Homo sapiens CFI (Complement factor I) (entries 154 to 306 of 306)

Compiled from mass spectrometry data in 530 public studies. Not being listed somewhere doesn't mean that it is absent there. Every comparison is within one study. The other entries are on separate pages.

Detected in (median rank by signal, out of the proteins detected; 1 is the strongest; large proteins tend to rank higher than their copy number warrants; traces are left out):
  stratum corneum — no. 2400 of 3500 (1 study)
  astrocytes (Homo sapiens with Human immunodeficiency virus 1 with Severe acute respiratory syndrome coronavirus 2) — no. 3100 of 5600 (1 study)
  occipital artery — no. 2700 of 4200 (1 study)
  kidney tubules — no. 2900 of 5000 (1 study)
  bile duct — no. 2800 of 4600 (1 study)
  liver endothelial cells — no. 3900 of 8400 (1 study)
  medulloblastoma — no. 3800 of 7700 (2 studies, 3500 to 4000)
  proximal tubular epithelial cells — no. 3500 of 6400 (1 study)
  cholangiocytes — no. 3800 of 7500 (1 study)
  astrocytes — no. 3300 of 5600 (1 study)
  DAOY cells — no. 3700 of 7000 (1 study)
  astrocytes (Homo sapiens with Severe acute respiratory syndrome coronavirus 2) — no. 3400 of 5600 (1 study)
  cerebral cortex — no. 3400 of 5600 (1 study)
  medulloblastoma tumor — no. 4100 of 8300 (1 study)
  SaOS-2 cells — no. 3300 of 5400 (2 studies, 2500 to 4200)
  exocrine pancreas — no. 3800 of 6700 (1 study)
  oral squamous cell carcinoma — no. 3200 of 4600 (1 study)
  retinal pigment epithelium — no. 4100 of 7100 (1 study)
  vertebra bone marrow — no. 3700 of 5400 (1 study)
  BT-20 cells — no. 4500 of 8100 (1 study)
  naive T cells — no. 3700 of 5400 (1 study)
  endothelial colony forming cells — no. 4600 of 8300 (1 study)
  293T cells — no. 4500 of 7600 (1 study)
  293T cells (Homo sapiens with Severe acute respiratory syndrome coronavirus 2) — no. 4600 of 7600 (1 study)
  Huh7 cells (Homo sapiens with SARS coronavirus) — no. 4300 of 6500 (1 study)
  HT-29 cells — no. 4400 of 6800 (1 study)
  aortic endothelial cells — no. 5000 of 8600 (1 study)
  kidney endothelial cells — no. 5000 of 8500 (1 study)
  cardiac endothelial cells — no. 5100 of 8400 (1 study)
  blood outgrowth endothelial cells — no. 5200 of 8300 (1 study)
  lung endothelial cells — no. 5400 of 8500 (1 study)
  brain endothelial cells — no. 5800 of 8500 (1 study)

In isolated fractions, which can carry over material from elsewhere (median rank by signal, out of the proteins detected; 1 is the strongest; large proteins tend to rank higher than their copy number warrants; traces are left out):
  iPSC-derived astrocytes, culture medium — no. 13 of 3100 (1 study)
  spinal microtissues, culture medium — no. 13 of 830 (1 study)
  cerebral organoids, extracellular vesicles — no. 21 of 1300 (1 study)
  breast fibroblasts, extracellular vesicles — no. 29 of 1100 (1 study)
  cerebral organoids, culture medium — no. 8 of 79 (1 study)
  fibroblasts, culture medium — no. 36 of 1300 (1 study)
  LNCaP cells, extracellular vesicles — no. 72 of 3800 (1 study)
  HBEC34-KT cells, culture medium — no. 55 of 1400 (1 study)
  synovial fluid, depleted of abundant proteins — no. 30 of 350 (1 study)
  ascites, depleted of abundant proteins — no. 35 of 420 (1 study)
  HepaRG cells, culture medium — no. 30 of 260 (1 study)
  amniotic fluid, depleted of abundant proteins (Homo sapiens with Human cytomegalovirus) — no. 61 of 960 (1 study)
  aqueous humor, depleted of abundant proteins — no. 47 of 530 (1 study)
  kidney machine perfusate, depleted of abundant proteins — no. 50 of 600 (1 study)
  HBEC3-KT cells, culture medium — no. 46 of 460 (1 study)
  blood plasma, depleted of abundant proteins — no. 51 of 540 (37 studies, middle half 44 to 60)
  blood serum, depleted of abundant proteins — no. 47 of 440 (17 studies, middle half 40 to 61)
  blood plasma, depleted of abundant proteins (Homo sapiens with Salmonella enterica) — no. 44 of 350 (1 study)
  cerebrospinal fluid, depleted of abundant proteins — no. 68 of 750 (3 studies, 39 to 98)
  vitreous humor, depleted of abundant proteins — no. 39 of 210 (1 study)
  colorectal cancer organoids, culture medium — no. 170 of 3700 (1 study)
  HepG2 cells, culture medium — no. 94 of 1100 (1 study)
  pericardial fluid, depleted of abundant proteins — no. 58 of 380 (1 study)
  bronchoalveolar lavage fluid, depleted of abundant proteins — no. 120 of 1200 (2 studies, 79 to 160)
  cerebrospinal fluid, bead-enriched fraction — no. 110 of 880 (1 study)
  induced pluripotent stem cells, culture medium — no. 160 of 1600 (1 study)
  blood plasma, bead-enriched proteins — no. 62 of 240 (1 study)
  keratinocytes, culture medium — no. 150 of 1200 (1 study)
  blood, depleted of abundant proteins — no. 120 of 710 (1 study)
  HPDE cells, culture medium — no. 210 of 2000 (1 study)
  blood plasma, extracellular vesicles — no. 150 of 810 (3 studies, 120 to 170)
  leukocyte- and platelet-rich fibrin, culture medium — no. 170 of 900 (1 study)
  cerebrospinal fluid, extracellular vesicles — no. 220 of 1300 (1 study)
  HEK293T cells, culture medium — no. 250 of 1600 (1 study)
  blood plasma, perchloric acid-soluble fraction — no. 170 of 660 (1 study)
  Huh7 cells, culture medium — no. 260 of 1400 (1 study)
  ASC52telo cells, extracellular vesicles — no. 440 of 3700 (1 study)
  amniotic fluid, extracellular vesicles — no. 510 of 4100 (2 studies, 410 to 610)
  skin, cellular extract — no. 310 of 1500 (1 study)
  aorta, whole extract — no. 380 of 2000 (1 study)
  platelets, secretome — no. 390 of 1900 (1 study)
  iPSC-derived cardiomyocytes, culture medium — no. 370 of 1500 (1 study)
  aorta, heparin cation exchange peak — no. 420 of 1900 (1 study)
  bronchial epithelial cells, mucus — no. 620 of 4000 (1 study)
  nasal epithelial cells, mucus — no. 620 of 4000 (1 study)
  Man-13 embryonic stem cells, culture medium — no. 480 of 2300 (1 study)
  aorta, anion exchange late peak — no. 460 of 1700 (1 study)
  ascites, extracellular vesicles — no. 670 of 2900 (1 study)
  HUVEC, culture medium — no. 850 of 3100 (1 study)
  iPSC-derived astrocytes, extracellular vesicles — no. 1100 of 3600 (1 study)

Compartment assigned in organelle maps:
  nucleus (UniProt gives secreted and extracellular space) — NCI-H1975 cells, NCI-H2009 cells

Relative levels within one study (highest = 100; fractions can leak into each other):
  autonomic ganglia cancer cell lines 100, kidney cancer cell lines 13, liver cancer cell lines 8, soft tissue cancer cell lines 6, down to pleura cancer cell lines 1
  HCC70 cells 100, HCC1569 cells 52, HCC1954 cells 36, HCC1937 cells 19, down to SK-BR-3 cells 11
  hepatocytes 100, Kupffer cells 4
  skull 100, vertebra 51, pelvis 48
  NCI-H1975 cells culture medium 100
  fractions of blood plasma: depleted of abundant proteins 100, whole 20, extracellular vesicles 16
  fractions of MDA-MB-231 cells: large extracellular vesicles 100, small extracellular vesicles 17, blebbisomes 2

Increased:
  blood plasma of adult humans depleted of 14 abundant proteins | dilated cardiomyopathy vs healthy controls | 1.5-fold (n=25)
  low molecular weight protein fraction of human serum | gastric carcinoma after surgery vs healthy controls | 1.7-fold (n=13)
  cerebrospinal fluid from human patients | subarachnoid hemorrhage vs control | 2-fold (n=4)
  10-week cortical organoids differentiated from human induced pluripotent stem cells vs human induced pluripotent stem cells (UCLiOO017-A-1 line) | cortical organoids (IDMA medium) vs undifferentiated iPSCs | quantified only in IDMA organoid (n=3)
  10-week cortical organoids differentiated from human induced pluripotent stem cells vs human induced pluripotent stem cells (UCLiOO017-A-1 line) | cortical organoids (BrainPhys medium) vs undifferentiated iPSCs | quantified only in BrainPhys organoid (n=3)
  esophageal biopsies from humans | Barrett's esophagus vs normal esophagus | 2.1-fold (n=5)
  conditioned medium of patient-derived human glioblastoma cell lines MGG4, MGG6 and MGG8 | differentiated glioma cells vs glioma stem-like cells | 55-fold (n=3)
  human Huh7 cells | SARS-CoV-2 infection (24 h) vs mock | 1.5-fold (n=3)
  induced hepatocytes differentiated from human iPSCs in culture vs human induced pluripotent stem cells | induced hepatocytes vs iPSCs, both control | quantified only in iHep control (n=5)
  human hiPSC-derived Ngn2-induced neurons vs human hiPSCs | Ngn2-induced neurons (18 days) vs hiPSCs | 6-fold (n=2)
  decellularized extracellular matrix deposited by iPSC-derived cardiac fibroblasts | pro-fibrotic conditions (no bFGF, higher seeding density) vs control (bFGF) | 2.5-fold (n=3)
  human Ff-I01 iPSCs differentiated into hepatocyte-like cells in 2D culture | day 13 of differentiation vs day 0 iPSCs | 8.7-fold (n=3)
  human Ff-I01 iPSCs differentiated into hepatocyte-like cells in 2D culture | day 17 of differentiation vs day 0 iPSCs | 52-fold (n=2)
  human Ff-I01 iPSCs differentiated into hepatocyte-like cells in 2D culture | day 21 of differentiation vs day 0 iPSCs | 43-fold (n=3)
  human MDA-MB-231 triple-negative breast cancer cells | cisplatin-resistant vs cisplatin-sensitive | quantified only in cisplatin resistant (n=3)
  human iPSC-derived patterned motor neurons | differentiation time point 10 vs time point 1 | 8.7-fold (n=2)
  human high-grade serous ovarian cancer cells | BCL2 inhibitor (72 h) vs DMSO | 2.2-fold (n=3)
  human ReNcell neural stem cells differentiated into neurons | day 3 vs day 0 of neuronal induction, 2D culture | 2.2-fold (n=2)
  human ReNcell neural stem cells differentiated into neurons | day 8 vs day 0 of neuronal induction, 2D culture | 2.9-fold (n=2)
  human ReNcell neural stem cells differentiated into neurons | day 18 vs day 0 of neuronal induction, 2D culture | 3-fold (n=2)
  human ReNcell neural stem cells differentiated into neurons | day 8 vs day 0 of neuronal induction, 3D culture | 1.6-fold (n=2)
  human ReNcell neural stem cells differentiated into neurons | day 18 vs day 0 of neuronal induction, 3D culture | 1.8-fold (n=2)
  human SH-SY5Y neuroblastoma cells | differentiation for 10 days vs undifferentiated, wild type | quantified only in WT differentiated 10 (n=3)
  sputum of adults and adolescents | primary ciliary dyskinesia vs cystic fibrosis before therapy | 2-fold (n=29)
  PMA-differentiated human THP-1 macrophages | MVA infection (12 h) vs mock-infected (12 h) | 3.6-fold (n=2)
  PMA-differentiated human THP-1 macrophages | MVA infection with cytosine arabinoside (12 h) vs mock-infected (12 h) | 3.5-fold (n=2)
  PMA-differentiated human THP-1 macrophages vs human THP-1 cells | PMA-differentiated M0 macrophages vs undifferentiated THP-1 monocytes | 3.2-fold (n=3)
  urine of adult people | CKD stage 5 vs CKD stage 1 | 3.7-fold (n=9)
  urine of people in living kidney transplantation | recipients 4 weeks after transplantation vs donors before transplantation | 1.5-fold (n=23)
  tissue-engineered human veins | reconditioning with whole blood vs decellularized | 4.7-fold (n=15)

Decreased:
  human A549 cells | influenza A virus infection (18 h) vs mock | 2-fold (n=3)
  large extracellular vesicles isolated from blood plasma of healthy adults | 7 days storage vs immediate processing, citrate tube | 52-fold (n=3)
  surgically resected breast tissue from patients with triple-negative breast cancer | triple-negative breast tumor vs matched adjacent non-tumor tissue | 3.3-fold (n=9)
  cerebrospinal fluid from human donors | 1% blood spike-in vs no blood | 2.3-fold (n=4)
  colon tissue from colorectal cancer patients | colorectal cancer tumor vs adjacent normal tissue | 1.6-fold (n=45)
  embryoid bodies differentiated from human hi12 iPSCs vs human hi12 induced pluripotent stem cells | embryoid bodies vs iPSCs | 1.6-fold (n=3)
  microdissected parenchymal regions of pancreas from pancreatic ductal adenocarcinoma patients | neoplastic parenchyma vs histologically healthy acinar parenchyma | 2.5-fold (n=9)
  culture medium of differentiated human HepaRG cells | 5 µM tebufenpyrad (24 h) vs DMSO solvent control | 2.6-fold (n=3)
  culture medium of differentiated human HepaRG cells | 10 µM tebufenpyrad (24 h) vs DMSO solvent control | 8.4-fold (n=3)
  culture medium of differentiated human HepaRG cells | 10 µM tebufenpyrad vs DMSO solvent control, 8 h | 2.3-fold (n=3)
  culture medium of differentiated human HepaRG cells | 10 µM tebufenpyrad vs DMSO solvent control, 24 h | 4.7-fold (n=3)
  secretome (conditioned medium) of human Huh-7 cells | 5 uM alpha-amanitin (24 h) vs DMSO control | 2.2-fold (n=2)
  small extracellular vesicles from the supernatant of human iPSC-derived astrocytes | TNFα and IL-1β stimulation (14 days) vs unstimulated | 3.4-fold (n=5)
  human iPSC-derived microglia-like cells | 1000 nM PTN vs untreated | 1.7-fold (n=4)
  human jejunal enteroids derived from adult stem cells | apical-out suspension culture vs Matrigel culture, both in differentiation medium for 6 days | quantified only in Matrigel enteroids (n=4)
  RIPA-soluble protein fraction of human liver tissue | severe alcohol-related hepatitis vs healthy liver | 2.3-fold (n=11)
  RIPA-soluble protein fraction of human liver tissue | alcohol-related cirrhosis vs healthy liver | 2.1-fold (n=11)
  lung tissue of non-small cell lung cancer patients | lung tumor vs normal tumor-adjacent tissue | 1.8-fold (n=25)
  serum-free culture medium of human MDA-MB-231 breast cancer cells | palbociclib (7 days) vs DMSO | 1.7-fold (n=3)
  human induced pluripotent stem cell-derived retinal pigment epithelium monolayers | 12 h after enzymatic dissociation vs undissociated monolayer | 1.5-fold (n=3)
  human induced pluripotent stem cell-derived retinal pigment epithelium monolayers | 48 h after enzymatic dissociation vs undissociated monolayer | 1.4-fold (n=3)
  skin tape strips from adults with moderate-to-severe atopic dermatitis, abrocitinib arm | abrocitinib 4 weeks vs before treatment, lesional skin | 2.5-fold (n=11)
  human VL-17A cells (HepG2 derivative overexpressing alcohol dehydrogenase and CYP2E1) | 100 mM ethanol for 48 h vs untreated | 2.5-fold (n=5)

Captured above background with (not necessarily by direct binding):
  anti-FLAG pull-downs from human Huh7 cells expressing FLAG-tagged dengue virus envelope protein | E273T envelope pull-down vs control pull-down | quantified only in Huh7 E273T (n=3)

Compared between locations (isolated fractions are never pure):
  guanidine-HCl extracts of thoracic aortic aneurysm tissue from patients | anion exchange late peak vs protein extract | 9-fold lower (n=3)
  guanidine-HCl extracts of thoracic aortic aneurysm tissue from patients | anion exchange early peak vs protein extract | 14-fold lower (n=3)
  Homo sapiens ascites | EV-rich SEC fraction vs bulk protein SEC fraction | 21-fold lower (n=12)
  Homo sapiens cerebrospinal fluid | extracellular vesicles vs input CSF | 2.1-fold lower (n=2, technical repeats)
  Homo sapiens | HepG2 cells vs PH5CH hepatocytes | 8-fold higher (n=3)
  Homo sapiens | stroma vs tumor epithelium | 5.9-fold higher (n=15)
  Homo sapiens | skull vs pelvis | 2.1-fold higher (n=15)
  Homo sapiens | skull vs vertebra | 2-fold higher (n=15)
  Homo sapiens | subacromial bursa vs supraspinatus tendon | 2.3-fold lower (n=7)